Plasma metabolites of female mice after intraperitoneal Fasnall (HILIC LC-MS/MS, positive ion mode)

Adult female mice were given one intraperitoneal injection of 10 mg/kg Fasnall, and EDTA plasma collected by cardiac puncture over the following hours was extracted in methanol. Fasnall, originally reported as a fatty acid synthase inhibitor, inhibits respiratory Complex I in mitochondria. This targeted panel covers amino acids, acylcarnitines and other polar metabolites detected in positive mode.

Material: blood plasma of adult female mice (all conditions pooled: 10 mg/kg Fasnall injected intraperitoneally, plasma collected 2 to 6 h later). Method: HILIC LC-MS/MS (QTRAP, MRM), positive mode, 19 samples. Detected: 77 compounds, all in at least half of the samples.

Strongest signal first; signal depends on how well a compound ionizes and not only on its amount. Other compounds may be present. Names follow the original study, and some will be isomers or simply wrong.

  CAR 2:0
  Betaine
  Urea
  Arginine
  Creatine
  Carnitine
  Hypoxanthine
  Tryptophan
  Ornithine
  Citrulline
  Tyrosine
  Glutamine
  Valine
  Inosine
  Choline
  Dimethylglycine
  Isoleucine
  Trimethylamine N-oxide
  AMP
  Glutathione
  Threonine
  Leucine
  Serine
  trans-4-Hydroxyproline
  Proline
  N6,N6,N6-Trimethyllysine
  Asymmetric dimethylarginine
  Nicotinamide
  Pyroglutamic acid
  Pipecolic acid
  Pantothenic acid
  CAR 5:0
  CAR 6:0
  N6-Acetyllysine
  Deoxycytidine
  Thiamine
  4-Aminobenzoic acid
  CAR 16:0
  CAR 18:1
  Asparagine
  3-Ureidopropionic acid
  Ethanolamine
  Glycine
  Imidazoleacetic acid
  Histidine
  N-alpha-Acetyllysine
  CAR 14:0
  Alanine
  CAR 18:0
  CAR 16:1
  6-Aminocaproic acid
  CAR 3:0;DC
  Kynurenic acid
  CAR 12:0
  Picolinic acid or Nicotinic acid
  CAR 12:1
  Kynurenine
  Carnosine
  CAR 20:1
  Adenine
  CAR 22:1
  N-Acetylmethionine
  N6-Methyllysine
  Guanosine
  CAR 15:0
  CAR 17:0
  Thymidine
  GABA
  NAD+
  N6,N6-Dimethyllysine
  CAR 13:0
  CAR 1:0
  beta-Alanine
  CAR 17:1
  5-Aminovaleric acid
  Guanine
  CAR 11:0

Acetylcarnitine, betaine, urea, arginine, creatine and free carnitine give the strongest signals, a typical profile for mouse plasma. Long-chain acylcarnitines are far weaker than acetylcarnitine.